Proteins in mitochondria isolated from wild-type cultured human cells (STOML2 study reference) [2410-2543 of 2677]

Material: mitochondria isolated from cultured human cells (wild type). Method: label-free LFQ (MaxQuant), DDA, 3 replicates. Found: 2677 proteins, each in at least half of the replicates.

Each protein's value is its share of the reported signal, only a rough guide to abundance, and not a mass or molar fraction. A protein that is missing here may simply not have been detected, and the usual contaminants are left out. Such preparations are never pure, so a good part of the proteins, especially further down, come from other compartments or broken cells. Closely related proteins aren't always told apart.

{"rank": 2410, "symbol": "SEC24A", "accession": "O95486", "description": "Protein transport protein Sec24A", "abundance (ppm)": 12, "detected in": "2/3", "known location": "cytoplasmic vesicle and copii-coated vesicle membrane"}
{"rank": 2411, "symbol": "CPSF3", "accession": "Q9UKF6", "description": "Cleavage and polyadenylation specificity factor subunit 3", "abundance (ppm)": 12, "detected in": "2/3", "known location": "nucleus"}
{"rank": 2412, "symbol": "PARD3", "accession": "Q8TEW0", "description": "Partitioning defective 3 homolog", "abundance (ppm)": 12, "detected in": "3/3", "known location": "cytoplasm and endomembrane system"}
{"rank": 2413, "symbol": "UMPS", "accession": "P11172", "description": "Uridine 5'-monophosphate synthase", "abundance (ppm)": 12, "detected in": "2/3", "known location": ""}
{"rank": 2414, "symbol": "IPO7", "accession": "O95373", "description": "Importin-7", "abundance (ppm)": 12, "detected in": "2/3", "known location": "cytoplasm and nucleus"}
{"rank": 2415, "symbol": "GOSR1", "accession": "O95249", "description": "Golgi SNAP receptor complex member 1", "abundance (ppm)": 12, "detected in": "2/3", "known location": "Golgi"}
{"rank": 2416, "symbol": "PFKM", "accession": "P08237", "description": "ATP-dependent 6-phosphofructokinase, muscle type", "abundance (ppm)": 12, "detected in": "3/3", "known location": "cytoplasm"}
{"rank": 2417, "symbol": "ARF4", "accession": "P18085", "description": "ADP-ribosylation factor 4", "abundance (ppm)": 12, "detected in": "2/3", "known location": "Golgi and membrane"}
{"rank": 2418, "symbol": "UBL4A", "accession": "P11441", "description": "Ubiquitin-like protein 4A", "abundance (ppm)": 12, "detected in": "3/3", "known location": "cytoplasm and cytosol"}
{"rank": 2419, "symbol": "GIPC1/GIPC3", "accession": "O14908", "description": "PDZ domain-containing protein GIPC1", "abundance (ppm)": 12, "detected in": "2/3", "known location": "cytoplasm and membrane"}
{"rank": 2420, "symbol": "BTF3L4", "accession": "Q96K17", "description": "Transcription factor BTF3 homolog 4", "abundance (ppm)": 12, "detected in": "3/3", "known location": ""}
{"rank": 2421, "symbol": "ERI3", "accession": "O43414", "description": "ERI1 exoribonuclease 3", "abundance (ppm)": 12, "detected in": "3/3", "known location": ""}
{"rank": 2422, "symbol": "TMEM201", "accession": "Q5SNT2", "description": "Transmembrane protein 201", "abundance (ppm)": 12, "detected in": "3/3", "known location": "nucleus and cytoplasm"}
{"rank": 2423, "symbol": "RFTN1", "accession": "Q14699", "description": "Raftlin", "abundance (ppm)": 12, "detected in": "3/3", "known location": "cell membrane and cytoplasm"}
{"rank": 2424, "symbol": "CDK2", "accession": "P24941", "description": "Cyclin-dependent kinase 2", "abundance (ppm)": 12, "detected in": "3/3", "known location": "cytoplasm and cytoskeleton"}
{"rank": 2425, "symbol": "SMAP2", "accession": "Q8WU79", "description": "Stromal membrane-associated protein 2", "abundance (ppm)": 12, "detected in": "3/3", "known location": "cytoplasm"}
{"rank": 2426, "symbol": "GSTP1", "accession": "P09211", "description": "Glutathione S-transferase P", "abundance (ppm)": 12, "detected in": "3/3", "known location": "cytoplasm and mitochondrion"}
{"rank": 2427, "symbol": "LRRC8D", "accession": "Q7L1W4", "description": "Volume-regulated anion channel subunit LRRC8D", "abundance (ppm)": 12, "detected in": "3/3", "known location": "cell membrane and endoplasmic reticulum"}
{"rank": 2428, "symbol": "PSMB4", "accession": "P28070", "description": "Proteasome subunit beta type-4", "abundance (ppm)": 12, "detected in": "2/3", "known location": "cytoplasm and nucleus"}
{"rank": 2429, "symbol": "BRIX1", "accession": "Q8TDN6", "description": "Ribosome biogenesis protein BRX1 homolog", "abundance (ppm)": 12, "detected in": "2/3", "known location": "nucleus and nucleolus"}
{"rank": 2430, "symbol": "BACC1", "accession": "Q8IXM2", "description": "BPTF-associated chromatin complex component 1", "abundance (ppm)": 12, "detected in": "3/3", "known location": "nucleus"}
{"rank": 2431, "symbol": "TXNL1", "accession": "O43396", "description": "Thioredoxin-like protein 1", "abundance (ppm)": 12, "detected in": "3/3", "known location": "cytoplasm and nucleus"}
{"rank": 2432, "symbol": "NKRF", "accession": "O15226", "description": "NF-kappa-B-repressing factor", "abundance (ppm)": 12, "detected in": "3/3", "known location": "nucleus and nucleolus"}
{"rank": 2433, "symbol": "NUDT9", "accession": "Q9BW91", "description": "ADP-ribose pyrophosphatase, mitochondrial", "abundance (ppm)": 12, "detected in": "2/3", "known location": "mitochondrion"}
{"rank": 2434, "symbol": "RBM25", "accession": "P49756", "description": "RNA-binding protein 25", "abundance (ppm)": 11, "detected in": "2/3", "known location": "nucleus and cytoplasm"}
{"rank": 2435, "symbol": "BCAS2", "accession": "O75934", "description": "Pre-mRNA-splicing factor SPF27", "abundance (ppm)": 11, "detected in": "3/3", "known location": "nucleus and nucleolus"}
{"rank": 2436, "symbol": "WDR18", "accession": "Q9BV38", "description": "WD repeat-containing protein 18", "abundance (ppm)": 11, "detected in": "3/3", "known location": "nucleus and nucleolus"}
{"rank": 2437, "symbol": "DMD", "accession": "P11532", "description": "Dystrophin", "abundance (ppm)": 11, "detected in": "3/3", "known location": "cell membrane and sarcolemma"}
{"rank": 2438, "symbol": "SLC25A17", "accession": "O43808", "description": "Peroxisomal membrane protein PMP34", "abundance (ppm)": 11, "detected in": "3/3", "known location": "cytoplasm and peroxisome"}
{"rank": 2439, "symbol": "POFUT1", "accession": "Q9H488", "description": "GDP-fucose protein O-fucosyltransferase 1", "abundance (ppm)": 11, "detected in": "2/3", "known location": "endoplasmic reticulum"}
{"rank": 2440, "symbol": "MCM6", "accession": "Q14566", "description": "DNA replication licensing factor MCM6", "abundance (ppm)": 11, "detected in": "2/3", "known location": "nucleus and chromosome"}
{"rank": 2441, "symbol": "STK24", "accession": "Q9Y6E0", "description": "Serine/threonine-protein kinase 24", "abundance (ppm)": 11, "detected in": "2/3", "known location": "cytoplasm and nucleus"}
{"rank": 2442, "symbol": "UCHL3", "accession": "P15374", "description": "Ubiquitin carboxyl-terminal hydrolase isozyme L3", "abundance (ppm)": 11, "detected in": "3/3", "known location": "cytoplasm"}
{"rank": 2443, "symbol": "DIS3", "accession": "Q9Y2L1", "description": "Exosome complex exonuclease RRP44", "abundance (ppm)": 11, "detected in": "3/3", "known location": "cytoplasm and nucleus"}
{"rank": 2444, "symbol": "PDCD11", "accession": "Q14690", "description": "Protein RRP5 homolog", "abundance (ppm)": 11, "detected in": "3/3", "known location": "nucleus and nucleolus"}
{"rank": 2445, "symbol": "LMAN2L", "accession": "Q9H0V9", "description": "VIP36-like protein", "abundance (ppm)": 11, "detected in": "3/3", "known location": "endoplasmic reticulum and Golgi"}
{"rank": 2446, "symbol": "EXOSC6", "accession": "Q5RKV6", "description": "Exosome complex component MTR3", "abundance (ppm)": 11, "detected in": "3/3", "known location": "cytoplasm and nucleus"}
{"rank": 2447, "symbol": "MAT2A", "accession": "P31153", "description": "S-adenosylmethionine synthase isoform type-2", "abundance (ppm)": 11, "detected in": "3/3", "known location": ""}
{"rank": 2448, "symbol": "PKN1", "accession": "Q16512", "description": "Serine/threonine-protein kinase N1", "abundance (ppm)": 11, "detected in": "3/3", "known location": "cytoplasm and nucleus"}
{"rank": 2449, "symbol": "STX16", "accession": "O14662", "description": "Syntaxin-16", "abundance (ppm)": 11, "detected in": "3/3", "known location": "Golgi and cytoplasm"}
{"rank": 2450, "symbol": "TXNDC17", "accession": "Q9BRA2", "description": "Thioredoxin domain-containing protein 17", "abundance (ppm)": 11, "detected in": "3/3", "known location": "cytoplasm"}
{"rank": 2451, "symbol": "MRM1", "accession": "Q6IN84", "description": "rRNA methyltransferase 1, mitochondrial", "abundance (ppm)": 11, "detected in": "3/3", "known location": "mitochondrion"}
{"rank": 2452, "symbol": "SLC25A25", "accession": "Q6KCM7", "description": "Mitochondrial adenyl nucleotide antiporter SLC25A25", "abundance (ppm)": 11, "detected in": "2/3", "known location": "mitochondrion"}
{"rank": 2453, "symbol": "SIN3A", "accession": "Q96ST3", "description": "Paired amphipathic helix protein Sin3a", "abundance (ppm)": 11, "detected in": "3/3", "known location": "nucleus and nucleolus"}
{"rank": 2454, "symbol": "SVIP", "accession": "Q8NHG7", "description": "Small VCP/p97-interacting protein", "abundance (ppm)": 11, "detected in": "2/3", "known location": "membrane and smooth endoplasmic reticulum membrane"}
{"rank": 2455, "symbol": "RAVER1", "accession": "Q8IY67", "description": "Ribonucleoprotein PTB-binding 1", "abundance (ppm)": 11, "detected in": "2/3", "known location": "nucleus and cytoplasm"}
{"rank": 2456, "symbol": "RRM2", "accession": "P31350", "description": "Ribonucleoside-diphosphate reductase subunit M2", "abundance (ppm)": 11, "detected in": "2/3", "known location": "cytoplasm and nucleus"}
{"rank": 2457, "symbol": "QPCTL", "accession": "Q9NXS2", "description": "Glutaminyl-peptide cyclotransferase-like protein", "abundance (ppm)": 11, "detected in": "3/3", "known location": "Golgi"}
{"rank": 2458, "symbol": "STEAP3", "accession": "Q658P3", "description": "Metalloreductase STEAP3", "abundance (ppm)": 11, "detected in": "3/3", "known location": "endosome membrane"}
{"rank": 2459, "symbol": "COMTD1", "accession": "Q86VU5", "description": "Catechol O-methyltransferase domain-containing protein 1", "abundance (ppm)": 11, "detected in": "2/3", "known location": "membrane"}
{"rank": 2460, "symbol": "MCFD2", "accession": "Q8NI22", "description": "Multiple coagulation factor deficiency protein 2", "abundance (ppm)": 11, "detected in": "2/3", "known location": "endoplasmic reticulum and Golgi"}
{"rank": 2461, "symbol": "SATB1", "accession": "Q01826", "description": "DNA-binding protein SATB1", "abundance (ppm)": 11, "detected in": "3/3", "known location": "nucleus and pml body"}
{"rank": 2462, "symbol": "PDPR", "accession": "Q8NCN5", "description": "Pyruvate dehydrogenase phosphatase regulatory subunit, mitochondrial", "abundance (ppm)": 11, "detected in": "3/3", "known location": "mitochondrion"}
{"rank": 2463, "symbol": "SRP72", "accession": "O76094", "description": "Signal recognition particle subunit SRP72", "abundance (ppm)": 11, "detected in": "3/3", "known location": "cytoplasm and endoplasmic reticulum"}
{"rank": 2464, "symbol": "STK10", "accession": "O94804", "description": "Serine/threonine-protein kinase 10", "abundance (ppm)": 11, "detected in": "3/3", "known location": "cell membrane"}
{"rank": 2465, "symbol": "ATP6V1D", "accession": "Q9Y5K8", "description": "V-type proton ATPase subunit D", "abundance (ppm)": 11, "detected in": "2/3", "known location": "membrane and cytoplasmic vesicle"}
{"rank": 2466, "symbol": "TXNRD1", "accession": "Q16881", "description": "Thioredoxin reductase 1, cytoplasmic", "abundance (ppm)": 11, "detected in": "3/3", "known location": "cytoplasm and nucleus"}
{"rank": 2467, "symbol": "EIF2AK2", "accession": "P19525", "description": "Interferon-induced, double-stranded RNA-activated protein kinase", "abundance (ppm)": 11, "detected in": "3/3", "known location": "cytoplasm and nucleus"}
{"rank": 2468, "symbol": "FASTKD3", "accession": "Q14CZ7", "description": "FAST kinase domain-containing protein 3, mitochondrial", "abundance (ppm)": 11, "detected in": "3/3", "known location": "mitochondrion"}
{"rank": 2469, "symbol": "TWF2", "accession": "Q6IBS0", "description": "Twinfilin-2", "abundance (ppm)": 11, "detected in": "3/3", "known location": "cytoplasm and cytoskeleton"}
{"rank": 2470, "symbol": "PELP1", "accession": "Q8IZL8", "description": "Proline-, glutamic acid- and leucine-rich protein 1", "abundance (ppm)": 11, "detected in": "3/3", "known location": "nucleus and nucleolus"}
{"rank": 2471, "symbol": "CAB39", "accession": "Q9Y376", "description": "Calcium-binding protein 39", "abundance (ppm)": 11, "detected in": "2/3", "known location": "cytoplasm"}
{"rank": 2472, "symbol": "PFKL", "accession": "P17858", "description": "ATP-dependent 6-phosphofructokinase, liver type", "abundance (ppm)": 10, "detected in": "3/3", "known location": "cytoplasm"}
{"rank": 2473, "symbol": "H6PD", "accession": "O95479", "description": "GDH/6PGL endoplasmic bifunctional protein", "abundance (ppm)": 10, "detected in": "2/3", "known location": "endoplasmic reticulum"}
{"rank": 2474, "symbol": "TMEM63B", "accession": "Q5T3F8", "description": "Mechanosensitive cation channel TMEM63B", "abundance (ppm)": 10, "detected in": "3/3", "known location": "cell membrane and endoplasmic reticulum"}
{"rank": 2475, "symbol": "GPRIN1", "accession": "Q7Z2K8", "description": "G protein-regulated inducer of neurite outgrowth 1", "abundance (ppm)": 10, "detected in": "3/3", "known location": "cell membrane and cell projection"}
{"rank": 2476, "symbol": "COPG1", "accession": "Q9Y678", "description": "Coatomer subunit gamma-1", "abundance (ppm)": 10, "detected in": "3/3", "known location": "cytoplasm and Golgi"}
{"rank": 2477, "symbol": "CRELD2", "accession": "Q6UXH1", "description": "Protein disulfide isomerase CRELD2", "abundance (ppm)": 10, "detected in": "2/3", "known location": "endoplasmic reticulum"}
{"rank": 2478, "symbol": "FOXK2", "accession": "Q01167", "description": "Forkhead box protein K2", "abundance (ppm)": 10, "detected in": "2/3", "known location": "nucleus and cytoplasm"}
{"rank": 2479, "symbol": "XPO5", "accession": "Q9HAV4", "description": "Exportin-5", "abundance (ppm)": 10, "detected in": "3/3", "known location": "nucleus and cytoplasm"}
{"rank": 2480, "symbol": "ACACA", "accession": "Q13085", "description": "Acetyl-CoA carboxylase 1", "abundance (ppm)": 10, "detected in": "3/3", "known location": "cytoplasm and cytosol"}
{"rank": 2481, "symbol": "MICB", "accession": "Q29980", "description": "MHC class I polypeptide-related sequence B", "abundance (ppm)": 10, "detected in": "3/3", "known location": "cell membrane"}
{"rank": 2482, "symbol": "PSMD7", "accession": "P51665", "description": "26S proteasome non-ATPase regulatory subunit 7", "abundance (ppm)": 10, "detected in": "2/3", "known location": ""}
{"rank": 2483, "symbol": "KIFC1", "accession": "Q9BW19", "description": "Kinesin-like protein KIFC1", "abundance (ppm)": 10, "detected in": "3/3", "known location": "nucleus and cytoplasm"}
{"rank": 2484, "symbol": "FTL", "accession": "P02792", "description": "Ferritin light chain", "abundance (ppm)": 10, "detected in": "3/3", "known location": "cytoplasmic vesicle and autophagosome"}
{"rank": 2485, "symbol": "CKAP2", "accession": "Q8WWK9", "description": "Cytoskeleton-associated protein 2", "abundance (ppm)": 10, "detected in": "3/3", "known location": "cytoplasm and cytoskeleton"}
{"rank": 2486, "symbol": "KIF2C", "accession": "Q99661", "description": "Kinesin-like protein KIF2C", "abundance (ppm)": 9.9, "detected in": "2/3", "known location": "cytoplasm and cytoskeleton"}
{"rank": 2487, "symbol": "DNAJB6", "accession": "O75190", "description": "DnaJ homolog subfamily B member 6", "abundance (ppm)": 9.9, "detected in": "2/3", "known location": "cytoplasm and perinuclear region"}
{"rank": 2488, "symbol": "ZNF569/ZNF232/ZKSCAN1", "accession": "Q5MCW4", "description": "Zinc finger protein 569", "abundance (ppm)": 9.8, "detected in": "3/3", "known location": "nucleus"}
{"rank": 2489, "symbol": "EXTL3", "accession": "O43909", "description": "Exostosin-like 3", "abundance (ppm)": 9.8, "detected in": "3/3", "known location": "endoplasmic reticulum and Golgi"}
{"rank": 2490, "symbol": "SGTA", "accession": "O43765", "description": "Small glutamine-rich tetratricopeptide repeat-containing protein alpha", "abundance (ppm)": 9.7, "detected in": "2/3", "known location": "cytoplasm and nucleus"}
{"rank": 2491, "symbol": "FHIT", "accession": "P49789", "description": "Bis(5'-adenosyl)-triphosphatase", "abundance (ppm)": 9.7, "detected in": "3/3", "known location": "cytoplasm and mitochondrion"}
{"rank": 2492, "symbol": "CEP170", "accession": "Q5SW79", "description": "Centrosomal protein of 170 kDa", "abundance (ppm)": 9.7, "detected in": "3/3", "known location": "cytoplasm and cytoskeleton"}
{"rank": 2493, "symbol": "PTDSS2", "accession": "Q9BVG9", "description": "Phosphatidylserine synthase 2", "abundance (ppm)": 9.6, "detected in": "3/3", "known location": "endoplasmic reticulum"}
{"rank": 2494, "symbol": "YTHDF2", "accession": "Q9Y5A9", "description": "YTH domain-containing family protein 2", "abundance (ppm)": 9.6, "detected in": "2/3", "known location": "cytoplasm and cytosol"}
{"rank": 2495, "symbol": "VPS52", "accession": "Q8N1B4", "description": "Vacuolar protein sorting-associated protein 52 homolog", "abundance (ppm)": 9.6, "detected in": "3/3", "known location": "Golgi and endosome membrane"}
{"rank": 2496, "symbol": "ENTR1", "accession": "Q96C92", "description": "Endosome-associated-trafficking regulator 1", "abundance (ppm)": 9.5, "detected in": "3/3", "known location": "cytoplasm and early endosome"}
{"rank": 2497, "symbol": "FAM120A/FAM120A2P", "accession": "Q9NZB2", "description": "Constitutive coactivator of PPAR-gamma-like protein 1", "abundance (ppm)": 9.4, "detected in": "3/3", "known location": "cytoplasm and cell membrane"}
{"rank": 2498, "symbol": "ACOT8", "accession": "O14734", "description": "Acyl-coenzyme A thioesterase 8", "abundance (ppm)": 9.4, "detected in": "2/3", "known location": "peroxisome"}
{"rank": 2499, "symbol": "APEH", "accession": "P13798", "description": "Acylamino-acid-releasing enzyme", "abundance (ppm)": 9.4, "detected in": "2/3", "known location": "cytoplasm"}
{"rank": 2500, "symbol": "ORC2", "accession": "Q13416", "description": "Origin recognition complex subunit 2", "abundance (ppm)": 9.4, "detected in": "3/3", "known location": "nucleus"}
{"rank": 2501, "symbol": "LUC7L", "accession": "Q9NQ29", "description": "Putative RNA-binding protein Luc7-like 1", "abundance (ppm)": 9.3, "detected in": "3/3", "known location": ""}
{"rank": 2502, "symbol": "PCNT", "accession": "O95613", "description": "Pericentrin", "abundance (ppm)": 9.2, "detected in": "3/3", "known location": "cytoplasm and cytoskeleton"}
{"rank": 2503, "symbol": "SNX1", "accession": "Q13596", "description": "Sorting nexin-1", "abundance (ppm)": 9.2, "detected in": "3/3", "known location": "endosome membrane and Golgi"}
{"rank": 2504, "symbol": "POLR1C", "accession": "O15160", "description": "DNA-directed RNA polymerases I and III subunit RPAC1", "abundance (ppm)": 9.1, "detected in": "2/3", "known location": "nucleus and nucleolus"}
{"rank": 2505, "symbol": "GATAD2A", "accession": "Q86YP4", "description": "Transcriptional repressor p66-alpha", "abundance (ppm)": 9, "detected in": "2/3", "known location": "nucleus and chromosome"}
{"rank": 2506, "symbol": "ULBP3", "accession": "Q9BZM4", "description": "UL16-binding protein 3", "abundance (ppm)": 9, "detected in": "3/3", "known location": "cell membrane"}
{"rank": 2507, "symbol": "XRN2", "accession": "Q9H0D6", "description": "5'-3' exoribonuclease 2", "abundance (ppm)": 8.9, "detected in": "2/3", "known location": "nucleus and nucleolus"}
{"rank": 2508, "symbol": "FLII", "accession": "Q13045", "description": "Protein flightless-1 homolog", "abundance (ppm)": 8.9, "detected in": "3/3", "known location": "nucleus and cytoplasm"}
{"rank": 2509, "symbol": "STRN4", "accession": "Q9NRL3", "description": "Striatin-4", "abundance (ppm)": 8.8, "detected in": "3/3", "known location": "cytoplasm"}
{"rank": 2510, "symbol": "CELSR2", "accession": "Q9HCU4", "description": "Cadherin EGF LAG seven-pass G-type receptor 2", "abundance (ppm)": 8.8, "detected in": "3/3", "known location": "cell membrane"}
{"rank": 2511, "symbol": "GLB1L2", "accession": "Q8IW92", "description": "Beta-galactosidase-1-like protein 2", "abundance (ppm)": 8.8, "detected in": "2/3", "known location": "secreted"}
{"rank": 2512, "symbol": "PRRC2A", "accession": "P48634", "description": "Protein PRRC2A", "abundance (ppm)": 8.8, "detected in": "3/3", "known location": "cytoplasm and nucleus"}
{"rank": 2513, "symbol": "RAB3GAP1", "accession": "Q15042", "description": "Rab3 GTPase-activating protein catalytic subunit", "abundance (ppm)": 8.8, "detected in": "3/3", "known location": "cytoplasm and endoplasmic reticulum"}
{"rank": 2514, "symbol": "CCAR1", "accession": "Q8IX12", "description": "Cell division cycle and apoptosis regulator protein 1", "abundance (ppm)": 8.8, "detected in": "2/3", "known location": "cytoplasm and perinuclear region"}
{"rank": 2515, "symbol": "RNPS1", "accession": "Q15287", "description": "RNA-binding protein with serine-rich domain 1", "abundance (ppm)": 8.7, "detected in": "3/3", "known location": "nucleus and cytoplasm"}
{"rank": 2516, "symbol": "TM9SF1", "accession": "O15321", "description": "Transmembrane 9 superfamily member 1", "abundance (ppm)": 8.7, "detected in": "2/3", "known location": "lysosome and cytoplasmic vesicle"}
{"rank": 2517, "symbol": "FNBP1L", "accession": "Q5T0N5", "description": "Formin-binding protein 1-like", "abundance (ppm)": 8.7, "detected in": "2/3", "known location": "cytoplasm and cytoskeleton"}
{"rank": 2518, "symbol": "FAF1", "accession": "Q9UNN5", "description": "FAS-associated factor 1", "abundance (ppm)": 8.7, "detected in": "3/3", "known location": "nucleus"}
{"rank": 2519, "symbol": "RUFY1", "accession": "Q96T51", "description": "RUN and FYVE domain-containing protein 1", "abundance (ppm)": 8.6, "detected in": "3/3", "known location": "early endosome membrane"}
{"rank": 2520, "symbol": "CD320", "accession": "Q9NPF0", "description": "CD320 antigen", "abundance (ppm)": 8.6, "detected in": "2/3", "known location": "cell membrane"}
{"rank": 2521, "symbol": "KIF22", "accession": "Q14807", "description": "Kinesin-like protein KIF22", "abundance (ppm)": 8.6, "detected in": "2/3", "known location": "nucleus and cytoplasm"}
{"rank": 2522, "symbol": "USP14", "accession": "P54578", "description": "Ubiquitin carboxyl-terminal hydrolase 14", "abundance (ppm)": 8.6, "detected in": "2/3", "known location": "cytoplasm and cell membrane"}
{"rank": 2523, "symbol": "TRIOBP", "accession": "Q9H2D6", "description": "TRIO and F-actin-binding protein", "abundance (ppm)": 8.6, "detected in": "3/3", "known location": "nucleus and cytoplasm"}
{"rank": 2524, "symbol": "POLG2", "accession": "Q9UHN1", "description": "DNA polymerase subunit gamma-2", "abundance (ppm)": 8.5, "detected in": "2/3", "known location": "mitochondrion"}
{"rank": 2525, "symbol": "TTC1", "accession": "Q99614", "description": "Tetratricopeptide repeat protein 1", "abundance (ppm)": 8.5, "detected in": "3/3", "known location": ""}
{"rank": 2526, "symbol": "ANP32E", "accession": "Q9BTT0", "description": "Acidic leucine-rich nuclear phosphoprotein 32 family member E", "abundance (ppm)": 8.5, "detected in": "2/3", "known location": "cytoplasm and nucleus"}
{"rank": 2527, "symbol": "ARHGEF7", "accession": "Q14155", "description": "Rho guanine nucleotide exchange factor 7", "abundance (ppm)": 8.5, "detected in": "2/3", "known location": "cell junction and focal adhesion"}
{"rank": 2528, "symbol": "RNF167", "accession": "Q9H6Y7", "description": "E3 ubiquitin-protein ligase RNF167", "abundance (ppm)": 8.5, "detected in": "3/3", "known location": "lysosome and endosome membrane"}
{"rank": 2529, "symbol": "FAM241A", "accession": "Q8N8J7", "description": "Uncharacterized protein FAM241A", "abundance (ppm)": 8.4, "detected in": "3/3", "known location": "membrane"}
{"rank": 2530, "symbol": "TOMM34", "accession": "Q15785", "description": "Mitochondrial import receptor subunit TOM34", "abundance (ppm)": 8.3, "detected in": "3/3", "known location": "cytoplasm and mitochondrion"}
{"rank": 2531, "symbol": "HSPA12A/HSPA12B", "accession": "O43301", "description": "Heat shock 70 kDa protein 12A", "abundance (ppm)": 8.3, "detected in": "3/3", "known location": "cytoplasm and nucleus"}
{"rank": 2532, "symbol": "CTBP2", "accession": "P56545", "description": "C-terminal-binding protein 2", "abundance (ppm)": 8.3, "detected in": "2/3", "known location": "nucleus and synapse"}
{"rank": 2533, "symbol": "XPNPEP1", "accession": "Q9NQW7", "description": "Xaa-Pro aminopeptidase 1", "abundance (ppm)": 8.3, "detected in": "3/3", "known location": "cytoplasm and cytosol"}
{"rank": 2534, "symbol": "DNAJC1", "accession": "Q96KC8", "description": "DnaJ homolog subfamily C member 1", "abundance (ppm)": 8.3, "detected in": "3/3", "known location": "endoplasmic reticulum and nucleus"}
{"rank": 2535, "symbol": "GNAO1", "accession": "P09471", "description": "Guanine nucleotide-binding protein G(o) subunit alpha", "abundance (ppm)": 8.2, "detected in": "2/3", "known location": "cell membrane and membrane"}
{"rank": 2536, "symbol": "PEX16", "accession": "Q9Y5Y5", "description": "Peroxisomal membrane protein PEX16", "abundance (ppm)": 8.2, "detected in": "3/3", "known location": "peroxisome"}
{"rank": 2537, "symbol": "SLC44A1", "accession": "Q8WWI5", "description": "Choline transporter-like protein 1", "abundance (ppm)": 8.2, "detected in": "2/3", "known location": "cell membrane and mitochondrion"}
{"rank": 2538, "symbol": "BORCS5", "accession": "Q969J3", "description": "BLOC-1-related complex subunit 5", "abundance (ppm)": 8.1, "detected in": "2/3", "known location": "lysosome"}
{"rank": 2539, "symbol": "ROR1/ROR2", "accession": "Q01973", "description": "Inactive tyrosine-protein kinase transmembrane receptor ROR1", "abundance (ppm)": 8, "detected in": "3/3", "known location": "membrane and cell projection"}
{"rank": 2540, "symbol": "ITPA", "accession": "Q9BY32", "description": "Inosine triphosphate pyrophosphatase", "abundance (ppm)": 8, "detected in": "2/3", "known location": "cytoplasm"}
{"rank": 2541, "symbol": "PSME1", "accession": "Q06323", "description": "Proteasome activator complex subunit 1", "abundance (ppm)": 8, "detected in": "2/3", "known location": ""}
{"rank": 2542, "symbol": "LMO7", "accession": "Q8WWI1", "description": "LIM domain only protein 7", "abundance (ppm)": 7.9, "detected in": "3/3", "known location": ""}
{"rank": 2543, "symbol": "ITGA4", "accession": "P13612", "description": "Integrin alpha-4", "abundance (ppm)": 7.9, "detected in": "3/3", "known location": "membrane"}